## truB (tRNA pseudouridine synthase B), Pseudomonas aeruginosa [P72154]

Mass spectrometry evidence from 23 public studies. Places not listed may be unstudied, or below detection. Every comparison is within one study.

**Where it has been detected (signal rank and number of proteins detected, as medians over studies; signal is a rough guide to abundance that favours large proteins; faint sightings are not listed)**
cultured cells (Pseudomonas aeruginosa with Pseudomonas phage WCHPA-P1); no. 380 of 3400 (1 study)
cultured cells (Pseudomonas aeruginosa with Pseudomonas phage phiKZ); no. 620 of 3000 (2 studies, 550 to 690)
cultured cells; no. 860 of 2700 (18 studies, middle half 620 to 1100)
intracellular in epithelial cells (Pseudomonas aeruginosa with Homo sapiens); no. 1100 of 4200 (1 study)

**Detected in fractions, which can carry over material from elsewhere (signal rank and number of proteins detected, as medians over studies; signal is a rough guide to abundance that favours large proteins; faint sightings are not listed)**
cultured cells, extracellular vesicles; no. 320 of 1800 (1 study)
cultured cells, polyphosphate granule-enriched pellet; no. 200 of 720 (1 study)
cultured cells, soluble fraction; no. 380 of 2200 (1 study)

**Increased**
Pseudomonas aeruginosa cultured in LB medium to early stationary phase | oxaborole-resistant mutant 10 vs wild type | 1.5× (n=4)
Pseudomonas aeruginosa cultured in LB medium to early stationary phase | oxaborole-resistant mutant 11 vs wild type | 1.6× (n=4)
Pseudomonas aeruginosa UCBPP-PA14 cells in MOPS minimal medium | nutrient-replete growth vs 48 h nitrogen starvation | 3.5× (n=4)

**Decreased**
Pseudomonas aeruginosa PA14 liquid cultures | 6 h vs 1 h of growth | 2.8× (n=4)
Pseudomonas aeruginosa PA14 liquid cultures | 10 h vs 1 h of growth | 4.5× (n=4)